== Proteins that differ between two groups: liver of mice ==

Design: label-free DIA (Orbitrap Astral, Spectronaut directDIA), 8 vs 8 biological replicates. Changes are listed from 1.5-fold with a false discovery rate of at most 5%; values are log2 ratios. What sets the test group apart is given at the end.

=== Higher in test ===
Hsd3b5 – NADPH-dependent 3-keto-steroid reductase Hsd3b5 [Q61694] | +3.6
Slco1a1 – Solute carrier organic anion transporter family member 1A1 [Q9QXZ6] | +3.4
Serpina1e – Alpha-1-antitrypsin 1-5 [Q00898] | +2.4
Phlda1 – Pleckstrin homology-like domain family A member 1 [Q62392] | +1.5
Mup17 – Major urinary protein 17 [B5X0G2] | +1.4
Urad – 2-oxo-4-hydroxy-4-carboxy-5-ureidoimidazoline decarboxylase [Q283N4] | +1.4
Acmsd – 2-amino-3-carboxymuconate-6-semialdehyde decarboxylase [Q8R519] | +1.4
Egfr – Epidermal growth factor receptor [Q01279] | +1.4
C8b – Complement component C8 beta chain [Q8BH35] | +1.3
Ppp1r3g – Protein phosphatase 1 regulatory subunit 3G [Q9CW07] | +1.3
Upp2 – Uridine phosphorylase 2 [Q8CGR7] | +1.2
Serpina3k – Serine protease inhibitor A3K [P07759] | +1.2
Ttc39c – Tetratricopeptide repeat protein 39C [Q8VE09] | +1.1
Ces3b – Carboxylesterase 3B [Q8VCU1] | +1.1
Cyp17a1 – Steroid 17-alpha-hydroxylase/17,20 lyase [P27786] | +1.0
Ankh – Mineralization regulator ANKH [Q9JHZ2] | +1.0
Dpep1 – Dipeptidase 1 [P31428] | +1.0
Slc10a1 – Hepatic sodium/bile acid cotransporter [O08705] | +1.0
Cyp39a1 – 24-hydroxycholesterol 7-alpha-hydroxylase [Q9JKJ9] | +1.0
Tef – Thyrotroph embryonic factor [Q9JLC6] | +1.0
Serpina3m – Serine protease inhibitor A3M [Q03734] | +0.9
Nnmt – Nicotinamide N-methyltransferase [O55239] | +0.9
Slc44a2 – Choline transporter-like protein 2 [Q8BY89] | +0.9
Tmem209 – Transmembrane protein 209 [Q8BRG8] | +0.9
Hpse – Heparanase [Q6YGZ1] | +0.9
Msmo1 – Methylsterol monooxygenase 1 [Q9CRA4] | +0.8
Slc43a1 – Large neutral amino acids transporter small subunit 3 [Q8BSM7] | +0.8
Chil3 – Chitinase-like protein 3 [O35744] | +0.8
Marveld1 – MARVEL domain-containing protein 1 [Q7TQJ1] | +0.8
Mecp2 – Methyl-CpG-binding protein 2 [Q9Z2D6] | +0.8
Slc29a1 – Equilibrative nucleoside transporter 1 [Q9JIM1] | +0.7
Mvk – Mevalonate kinase [Q9R008] | +0.7
Tm7sf2 – Delta(14)-sterol reductase TM7SF2 [Q71KT5] | +0.7
Epdr1 – Mammalian ependymin-related protein 1 [Q99M71] | +0.7
Ca14 – Carbonic anhydrase 14 [Q9WVT6] | +0.7
Cyp4f14 – Leukotriene-B4 omega-hydroxylase 3 [Q9EP75] | +0.7
Tmem69 – Transmembrane protein 69 [Q3KQJ0] | +0.7
Fam210b – Protein FAM210B, mitochondrial [Q9D8B6] | +0.7
Cps1 – Carbamoyl-phosphate synthase [ammonia], mitochondrial [Q8C196] | +0.7
Abcc9 – ATP-binding cassette sub-family C member 9 [P70170] | +0.7
Irf2 – Interferon regulatory factor 2 [P23906] | +0.7
Gba1 – Lysosomal acid glucosylceramidase [P17439] | +0.6
Slc26a1 – Sulfate anion transporter 1 [P58735] | +0.6
Bcap29 – B-cell receptor-associated protein 29 [Q61334] | +0.6
Lifr – Leukemia inhibitory factor receptor [P42703] | +0.6
Dpy19l1 – Protein C-mannosyl-transferase DPY19L1 [A6X919] | +0.6
Ggt5 – Glutathione hydrolase 5 proenzyme [Q9Z2A9] | +0.6
Ralgapa1 – Ral GTPase-activating protein subunit alpha-1 [Q6GYP7] | +0.6
Cldn3 – Claudin-3 [Q9Z0G9] | +0.6
Dnajc28 – DnaJ homolog subfamily C member 28 [Q8VCE1] | +0.6
Slc25a30 – Kidney mitochondrial carrier protein 1 [Q9CR58] | +0.6

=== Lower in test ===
Epx – Eosinophil peroxidase [P49290] | -1.7
Ifi27l2b – Interferon alpha-inducible protein 27-like protein 2B [Q8VC49] | -1.7
Cyp2b9 – Cytochrome P450 2B9 [P12790] | -1.5
Gstm3 – Glutathione S-transferase Mu 3 [P19639] | -1.5
Mcm6 – DNA replication licensing factor MCM6 [P97311] | -1.4
Ttc39a – Tetratricopeptide repeat protein 39A [A2ACP1] | -1.4
Ifit2 – Interferon-induced protein with tetratricopeptide repeats 2 [Q64112] | -1.4
Srxn1 – Sulfiredoxin-1 [Q9D975] | -1.3
Abcc4 – ATP-binding cassette sub-family C member 4 [E9Q236] | -1.3
Mcm3 – DNA replication licensing factor MCM3 [P25206] | -1.3
Mcm7 – DNA replication licensing factor MCM7 [Q61881] | -1.3
Tmem263 – Transmembrane protein 263 [Q9DAM7] | -1.2
Mcm4 – DNA replication licensing factor MCM4 [P49717] | -1.2
Mogat1 – 2-acylglycerol O-acyltransferase 1 [Q91ZV4] | -1.2
Plin2 – Perilipin-2 [P43883] | -1.2
Gsta1 – Glutathione S-transferase A1 [P13745] | -1.2
Mcm5 – DNA replication licensing factor MCM5 [P49718] | -1.2
Cbr3 – Carbonyl reductase [NADPH] 3 [Q8K354] | -1.1
Mcm2 – DNA replication licensing factor MCM2 [P97310] | -1.1
Slc1a4 – Neutral amino acid transporter A [O35874] | -1.1
Aqp4 – Aquaporin-4 [P55088] | -1.1
Tgtp2/Tgtp1 – T-cell-specific guanine nucleotide triphosphate-binding protein 2 [Q3T9E4] | -1.0
Gbp2 – Guanylate-binding protein 2 [Q9Z0E6] | -1.0
Acot2 – Acyl-coenzyme A thioesterase 2, mitochondrial [Q9QYR9] | -1.0
Ifit3 – Interferon-induced protein with tetratricopeptide repeats 3 [Q64345] | -1.0
Abhd2 – Monoacylglycerol lipase ABHD2 [Q9QXM0] | -0.9
Gm12250 – Interferon-gamma-inducible GTPase 10 [Q0GUM3] | -0.9
Mthfd1l – Monofunctional C1-tetrahydrofolate synthase, mitochondrial [Q3V3R1] | -0.9
Hp – Haptoglobin [Q61646] | -0.9
Plekhg5 – Pleckstrin homology domain-containing family G member 5 [Q66T02] | -0.9
Ugt1a9 – UDP-glucuronosyltransferase 1A9 [Q62452] | -0.8
Ifit1 – Antiviral innate immune response effector IFIT1 [Q64282] | -0.8
Nqo1 – NAD(P)H dehydrogenase [quinone] 1 [Q64669] | -0.8
Gbp3 – Guanylate-binding protein 3 [Q61107] | -0.8
Cda – Cytidine deaminase [P56389] | -0.8
Samd9l – Sterile alpha motif domain-containing protein 9-like [Q69Z37] | -0.8
Pyhin1 – Pyrin and HIN domain-containing protein 1 [Q8BV49] | -0.8
Rab30 – Ras-related protein Rab-30 [Q923S9] | -0.7
Msr1 – Macrophage scavenger receptor types I and II [P30204] | -0.7
Mme – Neprilysin [Q61391] | -0.7
Vnn1 – Pantetheinase [Q9Z0K8] | -0.7
Acaa1b – 3-ketoacyl-CoA thiolase B, peroxisomal [Q8VCH0] | -0.7
Zbp1 – Z-DNA-binding protein 1 [Q9QY24] | -0.7
Impa2 – Inositol monophosphatase 2 [Q91UZ5] | -0.7
Slc39a4 – Zinc transporter ZIP4 [Q78IQ7] | -0.7
Gbp6 – Guanylate-binding protein 6 [A0A0G2JDV3] | -0.7
Igtp – Immunity-related GTPase family M protein 3 [Q9DCE9] | -0.7
Mgll – Monoglyceride lipase [O35678] | -0.7
Bst2 – Bone marrow stromal antigen 2 [Q8R2Q8] | -0.7
Rgs16 – Regulator of G-protein signaling 16 [P97428] | -0.7
Cryl1 – Lambda-crystallin homolog [Q99KP3] | -0.7
Clca3a1 – Calcium-activated chloride channel regulator 3A-1 [Q9QX15] | -0.7
Cyp3a11 – Cytochrome P450 3A11 [Q64459] | -0.7
Entpd5 – Ectonucleoside triphosphate diphosphohydrolase 5 [Q9WUZ9] | -0.7
Gstm2 – Glutathione S-transferase Mu 2 [P15626] | -0.7
Cmpk2 – UMP-CMP kinase 2, mitochondrial [Q3U5Q7] | -0.6
Pla2g6 – 85/88 kDa calcium-independent phospholipase A2 [P97819] | -0.6
Stk10 – Serine/threonine-protein kinase 10 [O55098] | -0.6
Abcd2 – ATP-binding cassette sub-family D member 2 [Q61285] | -0.6
Bche – Cholinesterase [Q03311] | -0.6
Ncf2 – Neutrophil cytosol factor 2 [O70145] | -0.6

The comparison: treadmill exercise training vs sedentary, both on a high-fat diet. Mice on a high-fat diet underwent treadmill exercise training or stayed sedentary, and their livers were compared by label-free DIA proteomics. Exercise is known to reduce fat build-up in the liver. Serpina1e, a mouse paralog of the protease inhibitor alpha-1-antitrypsin made by the liver, was highlighted by the study as an exercise-responsive hepatic factor.

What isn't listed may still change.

Several proteins that high-fat feeding suppresses rise with exercise, including Hsd3b5, Slco1a1, Serpina1e and Mup17, while the diet-induced proteins perilipin-2, Mogat1 and Cyp2b9 fall. The replication licensing proteins MCM2 to MCM7 and interferon-induced proteins such as Ifit2, Ifit3, Gbp2 and Zbp1 are also lower in trained animals.